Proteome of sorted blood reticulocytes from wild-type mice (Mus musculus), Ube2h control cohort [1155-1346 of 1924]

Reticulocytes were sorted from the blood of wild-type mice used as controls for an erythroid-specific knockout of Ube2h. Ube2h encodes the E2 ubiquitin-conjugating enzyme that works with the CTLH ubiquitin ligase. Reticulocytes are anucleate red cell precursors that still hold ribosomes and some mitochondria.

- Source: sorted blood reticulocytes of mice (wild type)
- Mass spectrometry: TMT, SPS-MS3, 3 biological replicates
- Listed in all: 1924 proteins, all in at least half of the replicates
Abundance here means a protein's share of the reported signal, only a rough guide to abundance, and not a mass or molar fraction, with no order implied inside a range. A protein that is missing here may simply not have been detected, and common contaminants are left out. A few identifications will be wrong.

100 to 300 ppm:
- Abcb7 [Q61102]
- Abcg4 [Q91WA9]
- Acat1 [Q8QZT1]
- Aimp2 [Q8R010]
- Ankfy1 [Q810B6]
- Ap1m1 [P35585]
- Arcn1 [Q5XJY5]
- Atp6v1d [P57746]
- Cops4 [O88544]
- Coro1b [Q9WUM3]
- Cox7a2 [P48771]
- Dhrs4 [Q99LB2]
- Dhx15 [O35286]
- Dnajc2 [P54103]
- Dnpep [Q3TVK3]
- Edc3 [Q8K2D3]
- Eif1ad [Q3THJ3]
- Gltp [Q9JL62]
- Hnrnpa3 [Q8BG05]
- Hnrnpu [Q8VEK3]
- Idh3g [P70404]
- Ipo11 [Q8K2V6]
- Lgals9 [G3X9T7]
- Lims1 [A0A5F8MPJ3]
- Lrrc57 [Q9D1G5]
- Mavs [Q8VCF0]
- Mtpn [P62774]
- Mtx2 [O88441]
- Ncaph [Q8C156]
- Ncoa7 [Q6DFV7]
- Ndufa2 [Q9CQ75]
- Nif3l1 [Q9EQ80]
- Nr1d2 [Q60674]
- Nras [P08556]
- Nt5c [Q9JM14]
- Pbdc1 [Q9D0B6]
- Plpbp [A0A1B0GRP7]
- Ppp6r1 [Q7TSI3]
- Prps2 [Q9CS42]
- Psmg1 [Q9JK23]
- Ptma [P26350]
- Rpl19 [P84099]
- Sacm1l [A0A5F8MPK9]
- Sar1b [Q9CQC9]
- Scamp2 [Q9ERN0]
- Sirt2 [Q8VDQ8]
- Tax1bp1 [Q3UKC1]
- Tbc1d17 [Q8BYH7]
- Tubb6 [Q922F4]
- Tubgcp3 [P58854]
- Ube4b [A0A5F8MP95]
- Ubqln1 [Q8R317]
- Uqcrfs1 [Q9CR68]
- Xrn1 [F8VQ87]

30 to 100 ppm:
- Akr1c13 [Q8VC28]
- Ankrd28 [A0A2I3BQ07]
- Ap1s1 [P61967]
- Ap2s1 [P62743]
- Ap3m1 [Q9JKC8]
- Apip [Q9WVQ5]
- Apoo [Q9DCZ4]
- Arhgef1 [E9PUF7]
- Arhgef7 [Q9ES28]
- Atad3a [Q925I1]
- Atg7 [A0A0A0MQN4]
- Atp2b2 [F8WHB1]
- Atp6ap2 [Q9CYN9]
- Atxn2 [E9QM77]
- Atxn7l3b [Q3UD01]
- Ca13 [Q9D6N1]
- Clcn3 [E9Q2I1]
- Clybl [Q8R4N0]
- Cnot9 [Q9JKY0]
- Cops6 [O88545]
- Cox6a1 [Q9DCW5]
- Cr1l [Q64735]
- Csrp1 [P97315]
- Ctsz [Q9WUU7]
- Cul2 [Q9D4H8]
- Cyc1 [Q9D0M3]
- Dcaf6 [Q9DC22]
- Dmxl1 [F8WGX5]
- Eci1 [P42125]
- Eif1ax [Q8BMJ3]
- Eif3k [Q9DBZ5]
- Eif6 [O55135]
- Eipr1 [Q8K0G5]
- Eloc [A0A087WNT1]
- Elp1 [Q7TT37]
- Endod1 [Q8C522]
- Eny2 [Q9JIX0]
- Erp44 [Q9D1Q6]
- Etfdh [Q921G7]
- Fahd1 [Q8R0F8]
- Fam162a [Q9D6U8]
- Fbxo30 [Q8BJL1]
- Fmr1 [E9QAT0]
- Fn3k [Q9ER35]
- Ganab [Q8BHN3]
- Gatm [Q9D964]
- Gid8 [Q9D7M1]
- Gnas [Q6R0H7]
- Gnb1 [P62874]
- Gpd2 [Q64521]
- Gypa [P14220]
- H2-D1 [G3UZP7]
- Hectd3 [Q3U487]
- Herc4 [Q6PAV2]
- Hgs [Q3UMA3]
- Hmga1 [A0A338P6F6]
- Hnrnpc [Q9Z204]
- Hnrnph2 [P70333]
- Hsd17b10 [Q99N15]
- Inpp5d [Q9ES52]
- Iqgap1 [Q9JKF1]
- Ireb2 [Q811J3]
- Irgm1 [Q60766]
- Jpt1 [P97825]
- Kif5b [Q61768]
- Lamtor3 [O88653]
- Lcp1 [Q61233]
- Lman2 [Q9DBH5]
- Lypla2 [Q9WTL7]
- Map1s [Q8C052]
- Map3k7 [Q923A8]
- Mat2a [Q3THS6]
- Mgst3 [Q9CPU4]
- Micall2 [Q3TN34]
- Mpst [Q99J99]
- Mtarc2 [Q922Q1]
- Mtmr3 [Q8K296]
- Mydgf [Q9CPT4]
- Myl9 [Q9CQ19]
- Ndufs5 [Q99LY9]
- Nup93 [Q8BJ71]
- Oat [P29758]
- Pdia2 [D3Z6P0]
- Pelo [Q80X73]
- Pfkl [P12382]
- Pi4ka [E9Q3L2]
- Pias2 [Q8C5D8]
- Pin4 [Q9CWW6]
- Pkhd1l1 [Q80ZA4]
- Ppp2r5b [Q6PD28]
- Prkab1 [Q9R078]
- Psmb4 [P99026]
- Psmb8 [P28063]
- Ptpn12 [P35831]
- Pycr2 [Q922Q4]
- QNG1 [G3X8U3]
- Rab18 [A0A3Q4EI12]
- Rab34 [A0A140LIX7]
- Rb1cc1 [Q9ESK9]
- Rexo2 [Q9D8S4]
- Rfesd [Q8K2P6]
- Rhag [Q9QUT0]
- Rpn1 [Q91YQ5]
- Rps6ka1 [F6Q8A4]
- Rsu1 [Q01730]
- Rtn4 [Q99P72]
- S100a13 [A0A0A0MQ90]
- Sbds [P70122]
- Scfd1 [Q8BRF7]
- Sec22b [O08547]
- Serinc1 [Q9QZI8]
- Sfpq [Q8VIJ6]
- Shc1 [P98083]
- Snx22 [Q8C084]
- Sod1 [P08228]
- Spag9 [Q58A65]
- Srp19 [Q9D104]
- Srsf1 [H7BX95]
- Stmn2 [P55821]
- Thumpd3 [P97770]
- Tifa [Q793I8]
- Tpcn1 [Q9EQJ0]
- Tpd52l2 [A2AUD5]
- Trip13 [Q3UA06]
- Trmt112 [Q9DCG9]
- Tubgcp2 [Q921G8]
- Tyms [P07607]
- Uba6 [Q8C7R4]
- Ufd1 [P70362]
- Uqcrb [Q9D855]
- Usp19 [J3KMM1]
- Usp24 [E9PV45]
- Usp45 [Q8K387]
- Usp47 [Q8BY87]
- Vapb [Q9QY76]
- Vps36 [Q91XD6]
- Vsir [A0A171EBK7]
- Zc3h15 [Q3TIV5]